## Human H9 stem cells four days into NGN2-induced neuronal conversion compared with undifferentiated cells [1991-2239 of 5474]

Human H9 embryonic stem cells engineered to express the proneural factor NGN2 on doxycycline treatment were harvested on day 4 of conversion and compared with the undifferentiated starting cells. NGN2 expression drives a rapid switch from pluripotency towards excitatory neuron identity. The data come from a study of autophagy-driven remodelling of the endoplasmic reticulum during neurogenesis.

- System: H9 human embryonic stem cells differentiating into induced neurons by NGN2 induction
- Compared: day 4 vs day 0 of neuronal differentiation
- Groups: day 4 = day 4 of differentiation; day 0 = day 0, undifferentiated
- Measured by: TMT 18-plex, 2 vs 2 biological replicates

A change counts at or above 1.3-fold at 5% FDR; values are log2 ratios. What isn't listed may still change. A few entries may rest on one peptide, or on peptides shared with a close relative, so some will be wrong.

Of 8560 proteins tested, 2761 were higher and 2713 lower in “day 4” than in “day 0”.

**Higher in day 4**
- CLCN5 H(+)/Cl(-) exchange transporter 5 [P51795] [+1.2, 2/2 agree]
- RETSAT All-trans-retinol 13,14-reductase [Q6NUM9] [+1.2, 2/2 agree]
- MIER3 Mesoderm induction early response protein 3 [Q7Z3K6] [+1.2, 2/2 agree]
- CCDC85C Coiled-coil domain-containing protein 85C [A6NKD9] [+1.2, 2/2 agree]
- MPC2 Mitochondrial pyruvate carrier 2 [O95563] [+1.2, 2/2 agree]
- SESN1 Sestrin-1 [Q9Y6P5] [+1.2, 2/2 agree]
- TRMT10A tRNA methyltransferase 10 homolog A [Q8TBZ6] [+1.2, 2/2 agree]
- BCKDHB 2-oxoisovalerate dehydrogenase subunit beta, mitochondrial [P21953] [+1.2, 2/2 agree]
- CEP68 Centrosomal protein of 68 kDa [Q76N32] [+1.2, 2/2 agree]
- DCAF10 DDB1- and CUL4-associated factor 10 [Q5QP82] [+1.2, 2/2 agree]
- CUL9 Cullin-9 [Q8IWT3] [+1.2, 2/2 agree]
- COL6A1 Collagen alpha-1(VI) chain [P12109] [+1.2, 2/2 agree]
- TRIM44 Tripartite motif-containing protein 44 [Q96DX7] [+1.2, 2/2 agree]
- SIL1 Nucleotide exchange factor SIL1 [Q9H173] [+1.2, 2/2 agree]
- ACSM3 Acyl-coenzyme A synthetase ACSM3, mitochondrial [Q53FZ2] [+1.2, 2/2 agree]
- MAB21L1 Putative nucleotidyltransferase MAB21L1 [Q13394] [+1.2, 2/2 agree]
- GLI3 Transcriptional activator GLI3 [P10071] [+1.2, 2/2 agree]
- PLOD2 Procollagen-lysine,2-oxoglutarate 5-dioxygenase 2 [O00469] [+1.2, 2/2 agree]
- PI4KA Phosphatidylinositol 4-kinase alpha [P42356] [+1.2, 2/2 agree]
- BCDIN3D RNA 5'-monophosphate methyltransferase [Q7Z5W3] [+1.2, 2/2 agree]
- NR2C2 Nuclear receptor subfamily 2 group C member 2 [P49116] [+1.2, 2/2 agree]
- ZNF641 Zinc finger protein 641 [Q96N77] [+1.2, 2/2 agree]
- ADCK5 Uncharacterized aarF domain-containing protein kinase 5 [Q3MIX3] [+1.2, 2/2 agree]
- CEP126 Centrosomal protein of 126 kDa [Q9P2H0] [+1.2, 2/2 agree]
- PALM2AKAP2 PALM2-AKAP2 fusion protein [Q9Y2D5] [+1.2, 2/2 agree]
- AMPH Amphiphysin [P49418] [+1.2, 2/2 agree]
- SDK1 Protein sidekick-1 [Q7Z5N4] [+1.2, 2/2 agree]
- SZT2 KICSTOR complex protein SZT2 [Q5T011] [+1.2, 2/2 agree]
- BMPR2 Bone morphogenetic protein receptor type-2 [Q13873] [+1.2, 2/2 agree]
- MPLKIP M-phase-specific PLK1-interacting protein [Q8TAP9] [+1.2, 2/2 agree]
- NYNRIN Protein NYNRIN [Q9P2P1] [+1.2, 2/2 agree]
- CASK Peripheral plasma membrane protein CASK [O14936] [+1.2, 2/2 agree]
- DAZAP2 DAZ-associated protein 2 [Q15038] [+1.2, 2/2 agree]
- METTL6 tRNA N(3)-cytidine methyltransferase METTL6 [Q8TCB7] [+1.2, 2/2 agree]
- HIVEP2 Transcription factor HIVEP2 [P31629] [+1.1, 2/2 agree]
- DGKA Diacylglycerol kinase alpha [P23743] [+1.1, 2/2 agree]
- MAPT Microtubule-associated protein tau [P10636] [+1.1, 2/2 agree]
- MAP2 Microtubule-associated protein 2 [P11137] [+1.1, 2/2 agree]
- ANKRD13B Ankyrin repeat domain-containing protein 13B [Q86YJ7] [+1.1, 2/2 agree]
- PHF20L1 PHD finger protein 20-like protein 1 [A8MW92] [+1.1, 2/2 agree]
- COMMD2 COMM domain-containing protein 2 [Q86X83] [+1.1, 2/2 agree]
- KCTD21 BTB/POZ domain-containing protein KCTD21 [Q4G0X4] [+1.1, 2/2 agree]
- FAM13A Protein FAM13A [O94988] [+1.1, 2/2 agree]
- GPALPP1 GPALPP motifs-containing protein 1 [Q8IXQ4] [+1.1, 2/2 agree]
- PITPNM2 Membrane-associated phosphatidylinositol transfer protein 2 [Q9BZ72] [+1.1, 2/2 agree]
- SEPSECS O-phosphoseryl-tRNA(Sec) selenium transferase [Q9HD40] [+1.1, 2/2 agree]
- PLEKHG1 Pleckstrin homology domain-containing family G member 1 [Q9ULL1] [+1.1, 2/2 agree]
- MTFR1L Mitochondrial fission regulator 1-like [Q9H019] [+1.1, 2/2 agree]
- CELF2 CUGBP Elav-like family member 2 [O95319] [+1.1, 2/2 agree]
- PPM1L Protein phosphatase 1L [Q5SGD2] [+1.1, 2/2 agree]
- TMEM68 DGAT1/2-independent enzyme synthesizing storage lipids [Q96MH6] [+1.1, 2/2 agree]
- AP2A2 AP-2 complex subunit alpha-2 [O94973] [+1.1, 2/2 agree]
- ARSA Arylsulfatase A [P15289] [+1.1, 2/2 agree]
- BCL2L11 Bcl-2-like protein 11 [O43521] [+1.1, 2/2 agree]
- NOVA1 RNA-binding protein Nova-1 [P51513] [+1.1, 2/2 agree]
- PPP6R2 Serine/threonine-protein phosphatase 6 regulatory subunit 2 [O75170] [+1.1, 2/2 agree]
- RIOK3 Serine/threonine-protein kinase RIO3 [O14730] [+1.1, 2/2 agree]
- ALG10B Dol-P-Glc:Glc(2)Man(9)GlcNAc(2)-PP-Dol alpha-1,2-glucosyltransferase [Q5I7T1] [+1.1, 2/2 agree]
- CUL5 Cullin-5 [Q93034] [+1.1, 2/2 agree]
- PKP4 Plakophilin-4 [Q99569] [+1.1, 2/2 agree]
- CDC42EP4 Cdc42 effector protein 4 [Q9H3Q1] [+1.1, 2/2 agree]
- ATP11B Phospholipid-transporting ATPase IF [Q9Y2G3] [+1.1, 2/2 agree]
- FABP3 Fatty acid-binding protein, heart [P05413] [+1.1, 2/2 agree]
- PTEN Phosphatidylinositol 3,4,5-trisphosphate 3-phosphatase and dual-specificity protein phosphatase PTEN [P60484] [+1.1, 2/2 agree]
- SIGMAR1 Sigma non-opioid intracellular receptor 1 [Q99720] [+1.1, 2/2 agree]
- TCAF1 TRPM8 channel-associated factor 1 [Q9Y4C2] [+1.1, 2/2 agree]
- CPLX1 Complexin-1 [O14810] [+1.1, 2/2 agree]
- LAMB1 Laminin subunit beta-1 [P07942] [+1.1, 2/2 agree]
- COQ8A Atypical kinase COQ8A, mitochondrial [Q8NI60] [+1.1, 2/2 agree]
- TM7SF2 Delta(14)-sterol reductase TM7SF2 [O76062] [+1.1, 2/2 agree]
- NEO1 Neogenin [Q92859] [+1.1, 2/2 agree]
- CDKN1C Cyclin-dependent kinase inhibitor 1C [P49918] [+1.1, 2/2 agree]
- TM7SF3 Transmembrane 7 superfamily member 3 [Q9NS93] [+1.1, 2/2 agree]
- TCEA2 Transcription elongation factor A protein 2 [Q15560] [+1.1, 2/2 agree]
- CAMKK1 Calcium/calmodulin-dependent protein kinase kinase 1 [Q8N5S9] [+1.1, 2/2 agree]
- CLCN3 H(+)/Cl(-) exchange transporter 3 [P51790] [+1.1, 2/2 agree]
- RPIA Ribose-5-phosphate isomerase [P49247] [+1.1, 2/2 agree]
- PRXL2A Peroxiredoxin-like 2A [Q9BRX8] [+1.1, 2/2 agree]
- RIPOR1 Rho family-interacting cell polarization regulator 1 [Q6ZS17] [+1.1, 2/2 agree]
- FUT8 Alpha-(1,6)-fucosyltransferase [Q9BYC5] [+1.1, 2/2 agree]
- ENDOD1 Endonuclease domain-containing 1 protein [O94919] [+1.1, 2/2 agree]
- OSBPL6 Oxysterol-binding protein-related protein 6 [Q9BZF3] [+1.1, 2/2 agree]
- NLGN1 Neuroligin-1 [Q8N2Q7] [+1.1, 2/2 agree]
- PACC1 Proton-activated chloride channel [Q9H813] [+1.1, 2/2 agree]
- LRRFIP2 Leucine-rich repeat flightless-interacting protein 2 [Q9Y608] [+1.1, 2/2 agree]
- COMMD4 COMM domain-containing protein 4 [Q9H0A8] [+1.1, 2/2 agree]
- NHLRC2 NHL repeat-containing protein 2 [Q8NBF2] [+1.1, 2/2 agree]
- REPS2 RalBP1-associated Eps domain-containing protein 2 [Q8NFH8] [+1.1, 2/2 agree]
- LYPLAL1 Lysophospholipase-like protein 1 [Q5VWZ2] [+1.1, 2/2 agree]
- EIF3J Eukaryotic translation initiation factor 3 subunit J [O75822] [+1.1, 2/2 agree]
- AIP AH receptor-interacting protein [O00170] [+1.1, 2/2 agree]
- RELL1 RELT-like protein 1 [Q8IUW5] [+1.1, 2/2 agree]
- PHYHD1 Phytanoyl-CoA dioxygenase domain-containing protein 1 [Q5SRE7] [+1.1, 2/2 agree]
- LTBP1 Latent-transforming growth factor beta-binding protein 1 [Q14766] [+1.1, 2/2 agree]
- DHTKD1 2-oxoadipate dehydrogenase complex component E1 [Q96HY7] [+1.1, 2/2 agree]
- TGM2 Protein-glutamine gamma-glutamyltransferase 2 [P21980] [+1.1, 2/2 agree]
- ESD S-formylglutathione hydrolase [P10768] [+1.1, 2/2 agree]
- HLCS Biotin--protein ligase [P50747] [+1.1, 2/2 agree]
- GUK1 Guanylate kinase [Q16774] [+1.1, 2/2 agree]
- NDFIP1 NEDD4 family-interacting protein 1 [Q9BT67] [+1.1, 2/2 agree]
- PTPN18 Tyrosine-protein phosphatase non-receptor type 18 [Q99952] [+1.1, 2/2 agree]
- ACYP1 Acylphosphatase-1 [P07311] [+1.1, 2/2 agree]
- SNX29 Sorting nexin-29 [Q8TEQ0] [+1.1, 2/2 agree]
- GREB1 Protein GREB1 [Q4ZG55] [+1.1, 2/2 agree]
- DRAP1 Dr1-associated corepressor [Q14919] [+1.1, 2/2 agree]
- C11orf54 Ester hydrolase C11orf54 [Q9H0W9] [+1.1, 2/2 agree]
- PPP1R3D Protein phosphatase 1 regulatory subunit 3D [O95685] [+1.1, 2/2 agree]
- IRAG1 Inositol 1,4,5-triphosphate receptor associated 1 [Q9Y6F6] [+1.1, 2/2 agree]
- LIPG Endothelial lipase [Q9Y5X9] [+1.1, 2/2 agree]
- ANGPTL2 Angiopoietin-related protein 2 [Q9UKU9] [+1.1, 2/2 agree]
- TP53I3 Quinone oxidoreductase PIG3 [Q53FA7] [+1.1, 2/2 agree]
- MAPRE3 Microtubule-associated protein RP/EB family member 3 [Q9UPY8] [+1.1, 2/2 agree]
- SLC25A10 Mitochondrial dicarboxylate carrier [Q9UBX3] [+1.1, 2/2 agree]
- RILPL1 RILP-like protein 1 [Q5EBL4] [+1.1, 2/2 agree]
- CYB5D2 Neuferricin [Q8WUJ1] [+1.1, 2/2 agree]
- TMEM132C Transmembrane protein 132C [Q8N3T6] [+1.1, 2/2 agree]
- BRF1 Transcription factor IIIB 90 kDa subunit [Q92994] [+1.1, 2/2 agree]
- TMEM62 Transmembrane protein 62 [Q0P6H9] [+1.1, 2/2 agree]
- DUSP15 Dual specificity protein phosphatase 15 [Q9H1R2] [+1.1, 2/2 agree]
- AZI2 5-azacytidine-induced protein 2 [Q9H6S1] [+1.1, 2/2 agree]
- MFSD4B Sodium-dependent glucose transporter 1 [Q5TF39] [+1.1, 2/2 agree]
- FES Tyrosine-protein kinase Fes/Fps [P07332] [+1.1, 2/2 agree]
- LAMTOR5 Ragulator complex protein LAMTOR5 [O43504] [+1.1, 2/2 agree]
- ZNRF2 E3 ubiquitin-protein ligase ZNRF2 [Q8NHG8] [+1.1, 2/2 agree]
- ST3GAL6 Type 2 lactosamine alpha-2,3-sialyltransferase [Q9Y274] [+1.1, 2/2 agree]

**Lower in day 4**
- EIF1AD Probable RNA-binding protein EIF1AD [Q8N9N8] [-1.1, 2/2 agree]
- SKIL Ski-like protein [P12757] [-1.1, 2/2 agree]
- EEF1A1 Elongation factor 1-alpha 1 [P68104] [-1.1, 2/2 agree]
- TBC1D4 TBC1 domain family member 4 [O60343] [-1.1, 2/2 agree]
- RALA Ras-related protein Ral-A [P11233] [-1.1, 2/2 agree]
- ITPR2 Inositol 1,4,5-trisphosphate-gated calcium channel ITPR2 [Q14571] [-1.1, 2/2 agree]
- FBXO30 F-box only protein 30 [Q8TB52] [-1.1, 2/2 agree]
- MYH14 Myosin-14 [Q7Z406] [-1.1, 2/2 agree]
- COA7 Cytochrome c oxidase assembly factor 7 [Q96BR5] [-1.1, 2/2 agree]
- QSER1 Isoform of Q2KHR3, Glutamine and serine-rich protein 1 [A0A3B3IRW6] [-1.1, 2/2 agree]
- THOC2 THO complex subunit 2 [Q8NI27] [-1.1, 2/2 agree]
- USP32 Ubiquitin carboxyl-terminal hydrolase 32 [Q8NFA0] [-1.1, 2/2 agree]
- RDH11 Retinol dehydrogenase 11 [Q8TC12] [-1.1, 2/2 agree]
- MSMO1 Methylsterol monooxygenase 1 [Q15800] [-1.1, 2/2 agree]
- G3BP1 Ras GTPase-activating protein-binding protein 1 [Q13283] [-1.1, 2/2 agree]
- DDX5 Probable ATP-dependent RNA helicase DDX5 [P17844] [-1.1, 2/2 agree]
- ELL RNA polymerase II elongation factor ELL [P55199] [-1.1, 2/2 agree]
- RCL1 RNA 3'-terminal phosphate cyclase-like protein [Q9Y2P8] [-1.1, 2/2 agree]
- MSH2 DNA mismatch repair protein Msh2 [P43246] [-1.1, 2/2 agree]
- THOC7 THO complex subunit 7 [Q6I9Y2] [-1.1, 2/2 agree]
- TTC39B Tetratricopeptide repeat protein 39B [Q5VTQ0] [-1.1, 2/2 agree]
- CNOT8 CCR4-NOT transcription complex subunit 8 [Q9UFF9] [-1.1, 2/2 agree]
- SERPINH1 Serpin H1 [P50454] [-1.0, 2/2 agree]
- C2CD4C C2 calcium-dependent domain-containing protein 4C [Q8TF44] [-1.0, 2/2 agree]
- RACGAP1 Rac GTPase-activating protein 1 [Q9H0H5] [-1.0, 2/2 agree]
- UBE2J2 Ubiquitin-conjugating enzyme E2 J2 [Q8N2K1] [-1.0, 2/2 agree]
- TBL3 Transducin beta-like protein 3 [Q12788] [-1.0, 2/2 agree]
- CPNE9 Copine-9 [Q8IYJ1] [-1.0, 2/2 agree]
- STK25 Serine/threonine-protein kinase 25 [O00506] [-1.0, 2/2 agree]
- RRP15 RRP15-like protein [Q9Y3B9] [-1.0, 2/2 agree]
- MPHOSPH10 U3 small nucleolar ribonucleoprotein protein MPP10 [O00566] [-1.0, 2/2 agree]
- DENND11 DENN domain-containing protein 11 [A4D1U4] [-1.0, 2/2 agree]
- NACC1 Nucleus accumbens-associated protein 1 [Q96RE7] [-1.0, 2/2 agree]
- SLC5A6 Sodium-dependent multivitamin transporter [Q9Y289] [-1.0, 2/2 agree]
- SIX4 Homeobox protein SIX4 [Q9UIU6] [-1.0, 2/2 agree]
- RNF220 E3 ubiquitin-protein ligase RNF220 [Q5VTB9] [-1.0, 2/2 agree]
- USP37 Ubiquitin carboxyl-terminal hydrolase 37 [Q86T82] [-1.0, 2/2 agree]
- GRPEL2 GrpE protein homolog 2, mitochondrial [Q8TAA5] [-1.0, 2/2 agree]
- DNAJC4 DnaJ homolog subfamily C member 4 [Q9NNZ3] [-1.0, 2/2 agree]
- FAM193B Protein FAM193B [Q96PV7] [-1.0, 2/2 agree]
- RBBP8 DNA endonuclease RBBP8 [Q99708] [-1.0, 2/2 agree]
- FGD5 FYVE, RhoGEF and PH domain-containing protein 5 [Q6ZNL6] [-1.0, 2/2 agree]
- GPI Glucose-6-phosphate isomerase [P06744] [-1.0, 2/2 agree]
- SEC14L1 SEC14-like protein 1 [Q92503] [-1.0, 2/2 agree]
- CECR2 Chromatin remodeling regulator CECR2 [Q9BXF3] [-1.0, 2/2 agree]
- YJU2 Splicing factor YJU2 [Q9BW85] [-1.0, 2/2 agree]
- LRFN4 Leucine-rich repeat and fibronectin type-III domain-containing protein 4 [Q6PJG9] [-1.0, 2/2 agree]
- HERC2 E3 ubiquitin-protein ligase HERC2 [O95714] [-1.0, 2/2 agree]
- UGCG Ceramide glucosyltransferase [Q16739] [-1.0, 2/2 agree]
- PARD6B Partitioning defective 6 homolog beta [Q9BYG5] [-1.0, 2/2 agree]
- H2AZ1 Histone H2A.Z [P0C0S5] [-1.0, 2/2 agree]
- LRIG1 Leucine-rich repeats and immunoglobulin-like domains protein 1 [Q96JA1] [-1.0, 2/2 agree]
- TUT1 Speckle targeted PIP5K1A-regulated poly(A) polymerase [Q9H6E5] [-1.0, 2/2 agree]
- PRMT3 Protein arginine N-methyltransferase 3 [O60678] [-1.0, 2/2 agree]
- NAA50 N-alpha-acetyltransferase 50 [Q9GZZ1] [-1.0, 2/2 agree]
- ICA1 Islet cell autoantigen 1 [Q05084] [-1.0, 2/2 agree]
- TTF1 Transcription termination factor 1 [Q15361] [-1.0, 2/2 agree]
- RPL7 Large ribosomal subunit protein uL30 [P18124] [-1.0, 2/2 agree]
- FBXO17 F-box only protein 17 [Q96EF6] [-1.0, 2/2 agree]
- PTPRG Receptor-type tyrosine-protein phosphatase gamma [P23470] [-1.0, 2/2 agree]
- OLFML2B Olfactomedin-like protein 2B [Q68BL8] [-1.0, 2/2 agree]
- PUM3 Pumilio homolog 3 [Q15397] [-1.0, 2/2 agree]
- ARG2 Arginase-2, mitochondrial [P78540] [-1.0, 2/2 agree]
- MCM3AP Germinal-center associated nuclear protein [O60318] [-1.0, 2/2 agree]
- NME2 Nucleoside diphosphate kinase B [P22392] [-1.0, 2/2 agree]
- ALDOA Fructose-bisphosphate aldolase A [P04075] [-1.0, 2/2 agree]
- POLR1A DNA-directed RNA polymerase I subunit RPA1 [O95602] [-1.0, 2/2 agree]
- AGPS Alkyldihydroxyacetonephosphate synthase, peroxisomal [O00116] [-1.0, 2/2 agree]
- RNF10 E3 ubiquitin-protein ligase RNF10 [Q8N5U6] [-1.0, 2/2 agree]
- OTUD6B Deubiquitinase OTUD6B [Q8N6M0] [-1.0, 2/2 agree]
- SYT1 Synaptotagmin-1 [P21579] [-1.0, 2/2 agree]
- EEF1D Elongation factor 1-delta [P29692] [-1.0, 2/2 agree]
- TNIP2 TNFAIP3-interacting protein 2 [Q8NFZ5] [-1.0, 2/2 agree]
- KIN DNA/RNA-binding protein KIN17 [O60870] [-1.0, 2/2 agree]
- TRMT112 Multifunctional methyltransferase subunit TRM112-like protein [Q9UI30] [-1.0, 2/2 agree]
- CEP57 Centrosomal protein of 57 kDa [Q86XR8] [-1.0, 2/2 agree]
- MGA MAX gene-associated protein [Q8IWI9] [-1.0, 2/2 agree]
- RANBP2 E3 SUMO-protein ligase RanBP2 [P49792] [-1.0, 2/2 agree]
- SLC25A39 Mitochondrial glutathione transporter SLC25A39 [Q9BZJ4] [-1.0, 2/2 agree]
- DDX11 ATP-dependent DNA helicase DDX11 [Q96FC9] [-1.0, 2/2 agree]
- SEPHS1 Selenide, water dikinase 1 [P49903] [-1.0, 2/2 agree]
- NUP98 Nuclear pore complex protein Nup98-Nup96 [P52948] [-1.0, 2/2 agree]
- ZNF607 Zinc finger protein 607 [Q96SK3] [-1.0, 2/2 agree]
- MPP1 55 kDa erythrocyte membrane protein [Q00013] [-1.0, 2/2 agree]
- MAN1A1 Mannosyl-oligosaccharide 1,2-alpha-mannosidase IA [P33908] [-1.0, 2/2 agree]
- RPL3 Large ribosomal subunit protein uL3 [P39023] [-1.0, 2/2 agree]
- TMEM242 Transmembrane protein 242 [Q9NWH2] [-1.0, 2/2 agree]
- P3H3 Prolyl 3-hydroxylase 3 [Q8IVL6] [-1.0, 2/2 agree]
- EPHB4 Ephrin type-B receptor 4 [P54760] [-1.0, 2/2 agree]
- BRPF3 Bromodomain and PHD finger-containing protein 3 [Q9ULD4] [-1.0, 2/2 agree]
- TWNK Twinkle mtDNA helicase [Q96RR1] [-1.0, 2/2 agree]
- PDIA5 Protein disulfide-isomerase A5 [Q14554] [-1.0, 2/2 agree]
- DCTPP1 dCTP pyrophosphatase 1 [Q9H773] [-1.0, 2/2 agree]
- MORF4L2 Mortality factor 4-like protein 2 [Q15014] [-1.0, 2/2 agree]
- CPXM1 Probable carboxypeptidase X1 [Q96SM3] [-1.0, 2/2 agree]
- ECD Protein ecdysoneless homolog [O95905] [-1.0, 2/2 agree]
- UBTF Nucleolar transcription factor 1 [P17480] [-1.0, 2/2 agree]
- TIMM13 Mitochondrial import inner membrane translocase subunit Tim13 [Q9Y5L4] [-1.0, 2/2 agree]
- METTL21A Protein N-lysine methyltransferase METTL21A [Q8WXB1] [-1.0, 2/2 agree]
- EEF2 Elongation factor 2 [P13639] [-1.0, 2/2 agree]
- PRRC2C Protein PRRC2C [Q9Y520] [-1.0, 2/2 agree]
- RPL36 Large ribosomal subunit protein eL36 [Q9Y3U8] [-1.0, 2/2 agree]
- NEK2 Serine/threonine-protein kinase Nek2 [P51955] [-1.0, 2/2 agree]
- CERS2 Ceramide synthase 2 [Q96G23] [-1.0, 2/2 agree]
- RELB Transcription factor RelB [Q01201] [-1.0, 2/2 agree]
- THAP4 Peroxynitrite isomerase THAP4 [Q8WY91] [-1.0, 2/2 agree]
- GLE1 mRNA export factor GLE1 [Q53GS7] [-1.0, 2/2 agree]
- ALG1 Chitobiosyldiphosphodolichol beta-mannosyltransferase [Q9BT22] [-1.0, 2/2 agree]
- VAV3 Guanine nucleotide exchange factor VAV3 [Q9UKW4] [-1.0, 2/2 agree]
- C11orf98 Uncharacterized protein C11orf98 [E9PRG8] [-1.0, 2/2 agree]
- NVL Nuclear valosin-containing protein-like [O15381] [-1.0, 2/2 agree]
- OBSL1 Obscurin-like protein 1 [O75147] [-1.0, 2/2 agree]
- DIAPH1 Protein diaphanous homolog 1 [O60610] [-1.0, 2/2 agree]
- OIP5 Protein Mis18-beta [O43482] [-1.0, 2/2 agree]
- PGGHG Protein-glucosylgalactosylhydroxylysine glucosidase [Q32M88] [-1.0, 2/2 agree]
- CHD2 Chromodomain-helicase-DNA-binding protein 2 [O14647] [-1.0, 2/2 agree]
- EIF2D Eukaryotic translation initiation factor 2D [P41214] [-1.0, 2/2 agree]
- ZNF644 Zinc finger protein 644 [Q9H582] [-1.0, 2/2 agree]
- LARGE1 Xylosyl- and glucuronyltransferase LARGE1 [O95461] [-1.0, 2/2 agree]
- THUMPD2 U6 snRNA (guanine-N(2))-methyltransferase THUMPD2 [Q9BTF0] [-1.0, 2/2 agree]
- RASAL2 Ras GTPase-activating protein nGAP [Q9UJF2] [-1.0, 2/2 agree]
- RPS5 Small ribosomal subunit protein uS7 [P46782] [-1.0, 2/2 agree]
- CNDP2 Cytosolic non-specific dipeptidase [Q96KP4] [-1.0, 2/2 agree]
- EHD1 EH domain-containing protein 1 [Q9H4M9] [-1.0, 2/2 agree]